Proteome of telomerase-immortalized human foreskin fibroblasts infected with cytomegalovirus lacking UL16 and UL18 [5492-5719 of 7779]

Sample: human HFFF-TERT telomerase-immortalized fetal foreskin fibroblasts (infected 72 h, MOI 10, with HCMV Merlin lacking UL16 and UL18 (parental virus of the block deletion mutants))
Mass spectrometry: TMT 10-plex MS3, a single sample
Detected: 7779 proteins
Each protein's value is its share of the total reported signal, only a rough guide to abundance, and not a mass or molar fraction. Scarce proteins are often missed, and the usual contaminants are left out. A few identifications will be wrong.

Gene name,Accession,Protein name,Matched species,Abundance (ppm)
CDC25A,P30304,M-phase inducer phosphatase 1,Homo sapiens,26
ENG,P17813,Endoglin,Homo sapiens,26
JAK1,P23458,Tyrosine-protein kinase JAK1,Homo sapiens,26
C2orf76,Q3KRA6,UPF0538 protein C2orf76,Homo sapiens,26
LGMN,Q99538,Legumain,Homo sapiens,26
LRP2,P98164,Low-density lipoprotein receptor-related protein 2,Homo sapiens,26
TRMT61B,Q9BVS5,"tRNA (adenine(58)-N(1))-methyltransferase, mitochondrial",Homo sapiens,26
NIF3L1,Q9GZT8,NIF3-like protein 1,Homo sapiens,26
LTBR,P36941,Tumor necrosis factor receptor superfamily member 3,Homo sapiens,26
PIK3R3,Q92569,Phosphatidylinositol 3-kinase regulatory subunit gamma,Homo sapiens,26
KHDRBS3,O75525,"KH domain-containing, RNA-binding, signal transduction-associated protein 3",Homo sapiens,26
ZDHHC13,Q8IUH4,Palmitoyltransferase ZDHHC13,Homo sapiens,26
PSEN1,P49768,Presenilin-1,Homo sapiens,26
ICE2,Q659A1,Little elongation complex subunit 2,Homo sapiens,26
AFF3,P51826,AF4/FMR2 family member 3,Homo sapiens,26
ATXN1L,P0C7T5,Ataxin-1-like,Homo sapiens,26
ULK3,Q6PHR2,Serine/threonine-protein kinase ULK3,Homo sapiens,26
LRRC42,Q9Y546,Leucine-rich repeat-containing protein 42,Homo sapiens,26
CDK8,P49336,Cyclin-dependent kinase 8,Homo sapiens,26
MT-CO2,P00403,Cytochrome c oxidase subunit 2,Homo sapiens,26
TRAF6,Q9Y4K3,TNF receptor-associated factor 6,Homo sapiens,26
MBOAT2,Q6ZWT7,Membrane-bound glycerophospholipid O-acyltransferase 2,Homo sapiens,26
WDSUB1,Q8N9V3,"WD repeat, SAM and U-box domain-containing protein 1",Homo sapiens,26
UPRT,Q96BW1,Uracil phosphoribosyltransferase homolog,Homo sapiens,26
POMGNT1,Q8WZA1,"Protein O-linked-mannose beta-1,2-N-acetylglucosaminyltransferase 1",Homo sapiens,26
RACGAP1,Q9H0H5,Rac GTPase-activating protein 1,Homo sapiens,26
CTDSPL2,Q05D32,CTD small phosphatase-like protein 2,Homo sapiens,26
TIMM8B,Q9Y5J9,Mitochondrial import inner membrane translocase subunit Tim8 B,Homo sapiens,26
STIM2,Q9P246,Stromal interaction molecule 2,Homo sapiens,26
AGA,P20933,N(4)-(beta-N-acetylglucosaminyl)-L-asparaginase,Homo sapiens,26
NECTIN3,Q9NQS3,Nectin-3,Homo sapiens,26
MKRN1,Q9UHC7,E3 ubiquitin-protein ligase makorin-1,Homo sapiens,26
LONP2,Q86WA8,"Lon protease homolog 2, peroxisomal",Homo sapiens,26
RABL2B,Q9UNT1,Rab-like protein 2B,Homo sapiens,26
UXT,Q9UBK9,Protein UXT,Homo sapiens,26
SNX33,Q8WV41,Sorting nexin-33,Homo sapiens,26
NR2C2AP,Q86WQ0,Nuclear receptor 2C2-associated protein,Homo sapiens,26
ADNP2,Q6IQ32,Activity-dependent neuroprotector homeobox protein 2,Homo sapiens,26
POLR2I,P36954,DNA-directed RNA polymerase II subunit RPB9,Homo sapiens,26
TGFB2,P61812,Transforming growth factor beta-2 proprotein,Homo sapiens,25
ZMYM3,Q14202,Zinc finger MYM-type protein 3,Homo sapiens,25
TP53,P04637,Cellular tumor antigen p53,Homo sapiens,25
MRPL54,Q6P161,Large ribosomal subunit protein mL54,Homo sapiens,25
GTF2H2C,Q6P1K8,General transcription factor IIH subunit 2-like protein,Homo sapiens,25
ZNF217,O75362,Zinc finger protein 217,Homo sapiens,25
POMGNT2,Q8NAT1,"Protein O-linked-mannose beta-1,4-N-acetylglucosaminyltransferase 2",Homo sapiens,25
GPRC5A,Q8NFJ5,Retinoic acid-induced protein 3,Homo sapiens,25
WDCP,Q9H6R7,WD repeat and coiled-coil-containing protein,Homo sapiens,25
COQ8B,Q96D53,"Atypical kinase COQ8B, mitochondrial",Homo sapiens,25
SGF29,Q96ES7,SAGA-associated factor 29,Homo sapiens,25
CDC6,Q99741,Cell division control protein 6 homolog,Homo sapiens,25
BIN3,Q9NQY0,Bridging integrator 3,Homo sapiens,25
TNFRSF1A,P19438,Tumor necrosis factor receptor superfamily member 1A,Homo sapiens,25
HSD17B7,P56937,3-keto-steroid reductase/17-beta-hydroxysteroid dehydrogenase 7,Homo sapiens,25
RBP7,Q96R05,Retinoid-binding protein 7,Homo sapiens,25
DCUN1D4,Q92564,DCN1-like protein 4,Homo sapiens,25
PARP16,Q8N5Y8,Protein mono-ADP-ribosyltransferase PARP16,Homo sapiens,25
MECR,Q9BV79,"Enoyl-[acyl-carrier-protein] reductase, mitochondrial",Homo sapiens,25
GDE1,Q9NZC3,Glycerophosphodiester phosphodiesterase 1,Homo sapiens,25
MOCS2,O96007,Molybdopterin synthase catalytic subunit,Homo sapiens,25
NBR1,Q14596,Next to BRCA1 gene 1 protein,Homo sapiens,25
OSTM1,Q86WC4,Osteopetrosis-associated transmembrane protein 1,Homo sapiens,25
NOC4L,Q9BVI4,Nucleolar complex protein 4 homolog,Homo sapiens,25
ORC1,Q13415,Origin recognition complex subunit 1,Homo sapiens,25
STX2,P32856,Syntaxin-2,Homo sapiens,25
IFRD2,Q12894,Interferon-related developmental regulator 2,Homo sapiens,25
FAM234A,Q9H0X4,Protein FAM234A,Homo sapiens,25
CERS6,Q6ZMG9,Ceramide synthase 6,Homo sapiens,25
BRD7,Q9NPI1,Bromodomain-containing protein 7,Homo sapiens,25
COL16A1,Q07092,Collagen alpha-1(XVI) chain,Homo sapiens,25
COPRS,Q9NQ92,Coordinator of PRMT5 and differentiation stimulator,Homo sapiens,25
VTI1B,Q9UEU0,Vesicle transport through interaction with t-SNAREs homolog 1B,Homo sapiens,25
KCTD9,Q7L273,BTB/POZ domain-containing protein KCTD9,Homo sapiens,25
FLCN,Q8NFG4,Folliculin,Homo sapiens,25
SUMO3,P55854,Small ubiquitin-related modifier 3,Homo sapiens,25
TAMM41,Q96BW9,"Phosphatidate cytidylyltransferase, mitochondrial",Homo sapiens,25
C3orf38,Q5JPI3,Uncharacterized protein C3orf38,Homo sapiens,25
CYBC1,Q9BQA9,Cytochrome b-245 chaperone 1,Homo sapiens,25
ARHGEF16,Q5VV41,Rho guanine nucleotide exchange factor 16,Homo sapiens,25
NET1,Q7Z628,Neuroepithelial cell-transforming gene 1 protein,Homo sapiens,25
HAUS2,Q9NVX0,HAUS augmin-like complex subunit 2,Homo sapiens,25
TTC38,Q5R3I4,Tetratricopeptide repeat protein 38,Homo sapiens,25
TRIAP1,O43715,TP53-regulated inhibitor of apoptosis 1,Homo sapiens,25
RRP36,Q96EU6,Ribosomal RNA processing protein 36 homolog,Homo sapiens,25
TM9SF1,O15321,Transmembrane 9 superfamily member 1,Homo sapiens,25
FAIM,Q9NVQ4,Fas apoptotic inhibitory molecule 1,Homo sapiens,25
PJA1,Q8NG27,E3 ubiquitin-protein ligase Praja-1,Homo sapiens,25
RAB28,P51157,Ras-related protein Rab-28,Homo sapiens,25
PRKRIP1,Q9H875,PRKR-interacting protein 1,Homo sapiens,25
KCTD3,Q9Y597,BTB/POZ domain-containing protein KCTD3,Homo sapiens,25
RBMS1,P29558,"RNA-binding motif, single-stranded-interacting protein 1",Homo sapiens,25
MIB2,Q96AX9,E3 ubiquitin-protein ligase MIB2,Homo sapiens,25
SCO1,O75880,"Protein SCO1 homolog, mitochondrial",Homo sapiens,25
SSH2,Q76I76,Protein phosphatase Slingshot homolog 2,Homo sapiens,25
RNF13,O43567,E3 ubiquitin-protein ligase RNF13,Homo sapiens,25
YBEY,P58557,Endoribonuclease YbeY,Homo sapiens,25
TOE1,Q96GM8,Target of EGR1 protein 1,Homo sapiens,25
GSTM5,P46439,Glutathione S-transferase Mu 5,Homo sapiens,25
KANSL2,Q9H9L4,KAT8 regulatory NSL complex subunit 2,Homo sapiens,24
HDDC3,Q8N4P3,"Guanosine-3',5'-bis(diphosphate) 3'-pyrophosphohydrolase MESH1",Homo sapiens,24
RAB3D,O95716,Ras-related protein Rab-3D,Homo sapiens,24
CLEC3B,P05452,Tetranectin,Homo sapiens,24
ROBO1,Q9Y6N7,Roundabout homolog 1,Homo sapiens,24
KIF2C,Q99661,Kinesin-like protein KIF2C,Homo sapiens,24
IRF3,Q14653,Interferon regulatory factor 3,Homo sapiens,24
FAM169A,Q9Y6X4,Soluble lamin-associated protein of 75 kDa,Homo sapiens,24
KAT8,Q9H7Z6,Histone acetyltransferase KAT8,Homo sapiens,24
ARAF,P10398,Serine/threonine-protein kinase A-Raf,Homo sapiens,24
CDKN2A,P42771,Cyclin-dependent kinase inhibitor 2A,Homo sapiens,24
MEX3C,Q5U5Q3,RNA-binding E3 ubiquitin-protein ligase MEX3C,Homo sapiens,24
RTL8C,A6ZKI3,Retrotransposon Gag-like protein 8C,Homo sapiens,24
EVL,Q9UI08,Ena/VASP-like protein,Homo sapiens,24
COX7A2,P14406,"Cytochrome c oxidase subunit 7A2, mitochondrial",Homo sapiens,24
AP5S1,Q9NUS5,AP-5 complex subunit sigma-1,Homo sapiens,24
SCUBE3,Q8IX30,"Signal peptide, CUB and EGF-like domain-containing protein 3",Homo sapiens,24
HYI,Q5T013,Putative hydroxypyruvate isomerase,Homo sapiens,24
PHKA1,P46020,"Phosphorylase b kinase regulatory subunit alpha, skeletal muscle isoform",Homo sapiens,24
GTF3C6,Q969F1,General transcription factor 3C polypeptide 6,Homo sapiens,24
NCOA1,Q15788,Nuclear receptor coactivator 1,Homo sapiens,24
PSD3,Q9NYI0,PH and SEC7 domain-containing protein 3,Homo sapiens,24
CHAC2,Q8WUX2,Glutathione-specific gamma-glutamylcyclotransferase 2,Homo sapiens,24
CLN5,O75503,Bis(monoacylglycero)phosphate synthase CLN5,Homo sapiens,24
KDM6A,O15550,Lysine-specific demethylase 6A,Homo sapiens,24
HERC3,Q15034,Probable E3 ubiquitin-protein ligase HERC3,Homo sapiens,24
ITGA6,P23229,Integrin alpha-6,Homo sapiens,24
ASF1A,Q9Y294,Histone chaperone ASF1A,Homo sapiens,24
NAB2,Q15742,NGFI-A-binding protein 2,Homo sapiens,24
GINS4,Q9BRT9,DNA replication complex GINS protein SLD5,Homo sapiens,24
DR1,Q01658,Protein Dr1,Homo sapiens,24
SAMD9,Q5K651,Sterile alpha motif domain-containing protein 9,Homo sapiens,24
SUDS3,Q9H7L9,Sin3 histone deacetylase corepressor complex component SDS3,Homo sapiens,24
TEAD3,Q99594,Transcriptional enhancer factor TEF-5,Homo sapiens,24
CCSAP,Q6IQ19,"Centriole, cilia and spindle-associated protein",Homo sapiens,24
LIN7A,O14910,Protein lin-7 homolog A,Homo sapiens,24
ACTR8,Q9H981,Actin-related protein 8,Homo sapiens,24
ATXN7L3B,Q96GX2,Ataxin-7-like protein 3B,Homo sapiens,24
ATG9A,Q7Z3C6,Autophagy-related protein 9A,Homo sapiens,24
MLLT3,P42568,Protein AF-9,Homo sapiens,24
RLIG1,Q8N999,RNA ligase 1,Homo sapiens,24
ZNF346,Q9UL40,Zinc finger protein 346,Homo sapiens,24
IRF6,O14896,Interferon regulatory factor 6,Homo sapiens,24
UQCC6,Q69YU5,Ubiquinol-cytochrome c reductase complex assembly factor 6,Homo sapiens,24
ANGPTL4,Q9BY76,Angiopoietin-related protein 4,Homo sapiens,24
ALG9,Q9H6U8,"Alpha-1,2-mannosyltransferase ALG9",Homo sapiens,24
FGGY,Q96C11,FGGY carbohydrate kinase domain-containing protein,Homo sapiens,24
TAF5,Q15542,Transcription initiation factor TFIID subunit 5,Homo sapiens,24
SCAMP1,O15126,Secretory carrier-associated membrane protein 1,Homo sapiens,24
CAPRIN2,Q6IMN6,Caprin-2,Homo sapiens,24
CEMIP,Q8WUJ3,Cell migration-inducing and hyaluronan-binding protein,Homo sapiens,24
APLF,Q8IW19,Aprataxin and PNK-like factor,Homo sapiens,24
SUV39H2,Q9H5I1,Histone-lysine N-methyltransferase SUV39H2,Homo sapiens,24
SNX13,Q9Y5W8,Sorting nexin-13,Homo sapiens,24
SYF2,O95926,Pre-mRNA-splicing factor SYF2,Homo sapiens,24
CES2,O00748,Cocaine esterase,Homo sapiens,24
NOTCH2,Q04721,Neurogenic locus notch homolog protein 2,Homo sapiens,24
SLC30A5,Q8TAD4,Proton-coupled zinc antiporter SLC30A5,Homo sapiens,24
PRKD1,Q15139,Serine/threonine-protein kinase D1,Homo sapiens,24
CRBN,Q96SW2,Protein cereblon,Homo sapiens,24
MICOS10,Q5TGZ0,MICOS complex subunit MIC10,Homo sapiens,24
SPRYD7,Q5W111,SPRY domain-containing protein 7,Homo sapiens,24
PYURF,Q96I23,"Protein preY, mitochondrial",Homo sapiens,24
YIF1A,O95070,Protein YIF1A,Homo sapiens,24
AGPAT2,O15120,1-acyl-sn-glycerol-3-phosphate acyltransferase beta,Homo sapiens,23
RNASEH1,O60930,Ribonuclease H1,Homo sapiens,23
MRPS21,P82921,Small ribosomal subunit protein bS21m,Homo sapiens,23
HDHD3,Q9BSH5,Haloacid dehalogenase-like hydrolase domain-containing protein 3,Homo sapiens,23
AGPAT5,Q9NUQ2,1-acyl-sn-glycerol-3-phosphate acyltransferase epsilon,Homo sapiens,23
ARMC10,Q8N2F6,Armadillo repeat-containing protein 10,Homo sapiens,23
MIS12,Q9H081,Protein MIS12 homolog,Homo sapiens,23
ATP5MC2,Q06055,"ATP synthase F(0) complex subunit C2, mitochondrial",Homo sapiens,23
RXYLT1,Q9Y2B1,Ribitol-5-phosphate xylosyltransferase 1,Homo sapiens,23
GPCPD1,Q9NPB8,Glycerophosphocholine phosphodiesterase GPCPD1,Homo sapiens,23
AIF1L,Q9BQI0,Allograft inflammatory factor 1-like,Homo sapiens,23
SARM1,Q6SZW1,NAD(+) hydrolase SARM1,Homo sapiens,23
RUSF1,Q96GQ5,RUS family member 1,Homo sapiens,23
UL139,Q6SW14,Membrane glycoprotein UL139,Human cytomegalovirus,23
TRPV2,Q9Y5S1,Transient receptor potential cation channel subfamily V member 2,Homo sapiens,23
RPUSD4,Q96CM3,"Pseudouridylate synthase RPUSD4, mitochondrial",Homo sapiens,23
MSL1,Q68DK7,Male-specific lethal 1 homolog,Homo sapiens,23
TRAPPC2,P0DI81,Trafficking protein particle complex subunit 2,Homo sapiens,23
MYO5B,Q9ULV0,Unconventional myosin-Vb,Homo sapiens,23
MIF4GD,A9UHW6,MIF4G domain-containing protein,Homo sapiens,23
CAPN5,O15484,Calpain-5,Homo sapiens,23
RPS6KA6,Q9UK32,Ribosomal protein S6 kinase alpha-6,Homo sapiens,23
RALGPS2,Q86X27,Ras-specific guanine nucleotide-releasing factor RalGPS2,Homo sapiens,23
PANK2,Q9BZ23,"Pantothenate kinase 2, mitochondrial",Homo sapiens,23
MRGPRF,Q96AM1,Mas-related G-protein coupled receptor member F,Homo sapiens,23
CNNM2,Q9H8M5,Metal transporter CNNM2,Homo sapiens,23
TDP2,O95551,Tyrosyl-DNA phosphodiesterase 2,Homo sapiens,23
PPFIA2,O75334,Liprin-alpha-2,Homo sapiens,23
MSH3,P20585,DNA mismatch repair protein Msh3,Homo sapiens,23
SH2D5,Q6ZV89,SH2 domain-containing protein 5,Homo sapiens,23
PSMG3,Q9BT73,Proteasome assembly chaperone 3,Homo sapiens,23
POLA1,P09884,DNA polymerase alpha catalytic subunit,Homo sapiens,23
TBC1D12,O60347,TBC1 domain family member 12,Homo sapiens,23
PTGR3,Q8N4Q0,Prostaglandin reductase 3,Homo sapiens,23
CAMK1,Q14012,Calcium/calmodulin-dependent protein kinase type 1,Homo sapiens,23
RAB6B,Q9NRW1,Ras-related protein Rab-6B,Homo sapiens,23
MARS2,Q96GW9,"Methionine--tRNA ligase, mitochondrial",Homo sapiens,23
SLC6A15,Q9H2J7,Sodium-dependent neutral amino acid transporter B(0)AT2,Homo sapiens,23
MCFD2,Q8NI22,Multiple coagulation factor deficiency protein 2,Homo sapiens,23
BLOC1S2,Q6QNY1,Biogenesis of lysosome-related organelles complex 1 subunit 2,Homo sapiens,23
C14orf119,Q9NWQ9,Uncharacterized protein C14orf119,Homo sapiens,23
TMEM87B,Q96K49,Transmembrane protein 87B,Homo sapiens,23
TRMT13,Q9NUP7,tRNA:m(4)X modification enzyme TRM13 homolog,Homo sapiens,23
B3GNT2,Q9NY97,"N-acetyllactosaminide beta-1,3-N-acetylglucosaminyltransferase 2",Homo sapiens,23
OFD1,O75665,Centriole and centriolar satellite protein OFD1,Homo sapiens,23
SURF2,Q15527,Surfeit locus protein 2,Homo sapiens,23
WDR45B,Q5MNZ6,WD repeat domain phosphoinositide-interacting protein 3,Homo sapiens,23
ZFAND6,Q6FIF0,AN1-type zinc finger protein 6,Homo sapiens,23
MST1R,Q04912,Macrophage-stimulating protein receptor,Homo sapiens,23
RPP25,Q9BUL9,Ribonuclease P protein subunit p25,Homo sapiens,23
GTF2H5,Q6ZYL4,General transcription factor IIH subunit 5,Homo sapiens,23
INPP4B,O15327,Inositol polyphosphate 4-phosphatase type II,Homo sapiens,23
SECISBP2,Q96T21,Selenocysteine insertion sequence-binding protein 2,Homo sapiens,23
PRXL2A,Q9BRX8,Peroxiredoxin-like 2A,Homo sapiens,23
DPH5,Q9H2P9,Diphthine methyl ester synthase,Homo sapiens,23
ATP5F1D,P30049,"ATP synthase F(1) complex subunit delta, mitochondrial",Homo sapiens,23
INO80C,Q6PI98,INO80 complex subunit C,Homo sapiens,23
PIEZO1,Q92508,Piezo-type mechanosensitive ion channel component 1,Homo sapiens,23
PIP5K1C,O60331,Phosphatidylinositol 4-phosphate 5-kinase type-1 gamma,Homo sapiens,23
TRAF3,Q13114,TNF receptor-associated factor 3,Homo sapiens,23
PDGFRA,P16234,Platelet-derived growth factor receptor alpha,Homo sapiens,23
UCK2,Q9BZX2,Uridine-cytidine kinase 2,Homo sapiens,23
MRPL21,Q7Z2W9,Large ribosomal subunit protein bL21m,Homo sapiens,22
TPD52,P55327,Tumor protein D52,Homo sapiens,22
WAC,Q9BTA9,WW domain-containing adapter protein with coiled-coil,Homo sapiens,22
ARID5B,Q14865,AT-rich interactive domain-containing protein 5B,Homo sapiens,22